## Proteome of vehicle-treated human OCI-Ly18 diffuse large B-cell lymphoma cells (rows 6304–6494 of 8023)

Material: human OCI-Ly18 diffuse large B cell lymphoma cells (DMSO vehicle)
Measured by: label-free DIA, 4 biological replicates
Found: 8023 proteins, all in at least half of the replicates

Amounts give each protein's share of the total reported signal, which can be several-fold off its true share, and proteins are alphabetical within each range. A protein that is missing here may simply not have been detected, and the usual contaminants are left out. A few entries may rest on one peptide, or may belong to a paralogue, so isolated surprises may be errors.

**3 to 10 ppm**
gene,protein
CDC42BPA,Serine/threonine-protein kinase MRCK alpha
COX7C,"Cytochrome c oxidase subunit 7C, mitochondrial"
FARP1,"FERM, ARHGEF and pleckstrin domain-containing protein 1"
FARS2,"Phenylalanine--tRNA ligase, mitochondrial"
FBXW9,F-box/WD repeat-containing protein 9
LIG4,DNA ligase 4
MFAP3,Microfibril-associated glycoprotein 3
RAB9B,Ras-related protein Rab-9B
SDCCAG8,Serologically defined colon cancer antigen 8
WRAP53,Telomerase Cajal body protein 1

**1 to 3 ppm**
gene,protein name
ABCC5,ATP-binding cassette sub-family C member 5
ABHD6,Monoacylglycerol lipase ABHD6
ACACB,Acetyl-CoA carboxylase 2
ACP2,Lysosomal acid phosphatase
ACTL8,Actin-like protein 8
ADAM22,Disintegrin and metalloproteinase domain-containing protein 22
ADCK1,AarF domain-containing protein kinase 1
ADCY7,Adenylate cyclase type 7
AGPAT3,1-acyl-sn-glycerol-3-phosphate acyltransferase gamma
ALG9,"Alpha-1,2-mannosyltransferase ALG9"
AMBRA1,Activating molecule in BECN1-regulated autophagy protein 1
AMOTL1,Angiomotin-like protein 1
ANKLE1,Ankyrin repeat and LEM domain-containing protein 1
AP4S1,AP-4 complex subunit sigma-1
APC,Adenomatous polyposis coli protein
APCDD1,Protein APCDD1
APH1B,Gamma-secretase subunit APH-1B
ARHGAP9,Rho GTPase-activating protein 9
ARL6IP6,ADP-ribosylation factor-like protein 6-interacting protein 6
ATG9A,Autophagy-related protein 9A
B3GLCT,"Beta-1,3-glucosyltransferase"
B4GALT3,"Beta-1,4-galactosyltransferase 3"
BCAS4,Breast carcinoma-amplified sequence 4
BOLA1,BolA-like protein 1
BPHL,Serine hydrolase BPHL
BSCL2,Seipin
BTG1,Protein BTG1
BTN3A3,Butyrophilin subfamily 3 member A3
C2orf69,Mitochondrial protein C2orf69
CABLES2,CDK5 and ABL1 enzyme substrate 2
CASP8AP2,CASP8-associated protein 2
CCDC71L,Coiled-coil domain-containing protein 71L
CCDC90B,"Coiled-coil domain-containing protein 90B, mitochondrial"
CFAP410,Cilia- and flagella-associated protein 410
CFAP418,Cilia- and flagella-associated protein 418
CFAP97,Cilia- and flagella-associated protein 97
CGN,Cingulin
CHST11,Carbohydrate sulfotransferase 11
CLCC1,Chloride channel CLIC-like protein 1
COLEC12,Collectin-12
COX14,Cytochrome c oxidase assembly protein COX14
CTDSP1,Carboxy-terminal domain RNA polymerase II polypeptide A small phosphatase 1
CYP2U1,Cytochrome P450 2U1
DENND5B,DENN domain-containing protein 5B
DROSHA,Ribonuclease 3
DTWD1,tRNA-uridine aminocarboxypropyltransferase 1
DXO,Decapping and exoribonuclease protein
DYNC2H1,Cytoplasmic dynein 2 heavy chain 1
E2F2,Transcription factor E2F2
ECSIT,"Evolutionarily conserved signaling intermediate in Toll pathway, mitochondrial"
EDEM3,ER degradation-enhancing alpha-mannosidase-like protein 3
ERCC8,DNA excision repair protein ERCC-8
EXD2,Exonuclease 3'-5' domain-containing protein 2
FADS3,Fatty acid desaturase 3
FAM83D,Protein FAM83D
FAM83G,Protein FAM83G
FBXO30,F-box only protein 30
FBXO33,F-box only protein 33
FCHO2,F-BAR domain only protein 2
FEM1B,Protein fem-1 homolog B
FHL3,Four and a half LIM domains protein 3
FNBP1L,Formin-binding protein 1-like
GALC,Galactocerebrosidase
GAMT,Guanidinoacetate N-methyltransferase
GCC1,GRIP and coiled-coil domain-containing protein 1
GLRX2,"Glutaredoxin-2, mitochondrial"
GPR180,Integral membrane protein GPR180
GSE1,Genetic suppressor element 1
GSTM5,Glutathione S-transferase Mu 5
HAAO,"3-hydroxyanthranilate 3,4-dioxygenase"
HASPIN,Serine/threonine-protein kinase haspin
HOOK2,Protein Hook homolog 2
HPS3,BLOC-2 complex member HPS3
HSPBAP1,HSPB1-associated protein 1
IFT52,Intraflagellar transport protein 52 homolog
IQCB1,IQ calmodulin-binding motif-containing protein 1
IQGAP3,Ras GTPase-activating-like protein IQGAP3
ITGA3,Integrin alpha-3
ITGB7,Integrin beta-7
JAK3,Tyrosine-protein kinase JAK3
JAM3,Junctional adhesion molecule C
KIF13A,Kinesin-like protein KIF13A
KLF12,Krueppel-like factor 12
LPP,Lipoma-preferred partner
MAFK,Transcription factor MafK
MAPK13,Mitogen-activated protein kinase 13
MED30,Mediator of RNA polymerase II transcription subunit 30
MGAT1,"Alpha-1,3-mannosyl-glycoprotein 2-beta-N-acetylglucosaminyltransferase"
MUL1,Mitochondrial ubiquitin ligase activator of NFKB 1
NAGA,Alpha-N-acetylgalactosaminidase
NF1,Neurofibromin
NKAPD1,Uncharacterized protein NKAPD1
NOTCH2,Neurogenic locus notch homolog protein 2
NRBF2,Nuclear receptor-binding factor 2
NRDE2,Nuclear exosome regulator NRDE2
NUDT4B,Diphosphoinositol polyphosphate phosphohydrolase NUDT4B
NUGGC,Nuclear GTPase SLIP-GC
OMA1,"Metalloendopeptidase OMA1, mitochondrial"
ORC1,Origin recognition complex subunit 1
OTUD3,OTU domain-containing protein 3
PAIP2B,Polyadenylate-binding protein-interacting protein 2B
PALLD,Palladin
PARP14,Protein mono-ADP-ribosyltransferase PARP14
PARP16,Protein mono-ADP-ribosyltransferase PARP16
PDCD2,Programmed cell death protein 2
PHACTR4,Phosphatase and actin regulator 4
PHAF1,Phagosome assembly factor 1
PIAS1,E3 SUMO-protein ligase PIAS1
PIK3CA,"Phosphatidylinositol 4,5-bisphosphate 3-kinase catalytic subunit alpha isoform"
PLA2G7,Platelet-activating factor acetylhydrolase
PLD4,5'-3' exonuclease PLD4
PLEKHA1,Pleckstrin homology domain-containing family A member 1
POGLUT3,Protein O-glucosyltransferase 3
POLR1H,DNA-directed RNA polymerase I subunit RPA12
POMK,Protein O-mannose kinase
PRELID1,"PRELI domain-containing protein 1, mitochondrial"
PTPN12,Tyrosine-protein phosphatase non-receptor type 12
PUDP,Pseudouridine-5'-phosphatase
PUSL1,tRNA pseudouridine synthase-like 1
QSOX1,Sulfhydryl oxidase 1
RASSF1,Ras association domain-containing protein 1
RCBTB2,RCC1 and BTB domain-containing protein 2
RELL1,RELT-like protein 1
RETREG2,Reticulophagy regulator 2
RFX3,Transcription factor RFX3
RITA1,RBPJ-interacting and tubulin-associated protein 1
RNF168,E3 ubiquitin-protein ligase RNF168
RPP25,Ribonuclease P protein subunit p25
RTN1,Reticulon-1
RWDD2B,RWD domain-containing protein 2B
SCRN3,Secernin-3
SEMA4B,Semaphorin-4B
SERPINB8,Serpin B8
SERPINF1,Pigment epithelium-derived factor
SLC12A9,Solute carrier family 12 member 9
SLC25A42,Mitochondrial coenzyme A transporter SLC25A42
SLC25A44,Solute carrier family 25 member 44
SLC26A2,Sulfate transporter
SLC27A2,Long-chain fatty acid transport protein 2
SLC38A7,Sodium-coupled neutral amino acid transporter 7
SLC38A9,Neutral amino acid transporter 9
SLC5A3,Sodium/myo-inositol cotransporter
SLC5A6,Sodium-dependent multivitamin transporter
SLC9A6,Sodium/hydrogen exchanger 6
SNAPIN,SNARE-associated protein Snapin
SNX11,Sorting nexin-11
SPNS1,Protein spinster homolog 1
ST6GALNAC4,"Alpha-N-acetyl-neuraminyl-2,3-beta-galactosyl-1,3-N-acetyl-galactosaminide alpha-2,6-sialyltransferase"
ST8SIA4,"CMP-N-acetylneuraminate-poly-alpha-2,8-sialyltransferase"
SULT1A2,Sulfotransferase 1A2
SYNJ2,Synaptojanin-2
SZT2,KICSTOR complex protein SZT2
TBPL1,TATA box-binding protein-like 1
TCEAL4,Transcription elongation factor A protein-like 4
TENT2,Poly(A) RNA polymerase GLD2
THBS1,Thrombospondin-1
TMEM131,Transmembrane protein 131
TMEM39B,Transmembrane protein 39B
TMEM68,DGAT1/2-independent enzyme synthesizing storage lipids
TMPPE,Transmembrane protein with metallophosphoesterase domain
TNFAIP8L2,Tumor necrosis factor alpha-induced protein 8-like protein 2
TP63,Tumor protein 63
TRAPPC10,Trafficking protein particle complex subunit 10
TREX1,Three-prime repair exonuclease 1
TRIT1,tRNA dimethylallyltransferase
TSR3,18S rRNA aminocarboxypropyltransferase
TYW5,tRNA wybutosine-synthesizing protein 5
UPF3A,Regulator of nonsense transcripts 3A
USP32,Ubiquitin carboxyl-terminal hydrolase 32
USP37,Ubiquitin carboxyl-terminal hydrolase 37
WBP4,WW domain-binding protein 4
YPEL5,Protein yippee-like 5
ZBTB9,Zinc finger and BTB domain-containing protein 9
ZDHHC9,Palmitoyltransferase ZDHHC9
ZFP1,Zinc finger protein 1 homolog
ZFYVE26,Zinc finger FYVE domain-containing protein 26
ZFYVE27,Protrudin
ZNF444,Zinc finger protein 444
ZNF48,Zinc finger protein 48
ZNF644,Zinc finger protein 644
ZSWIM8,Zinc finger SWIM domain-containing protein 8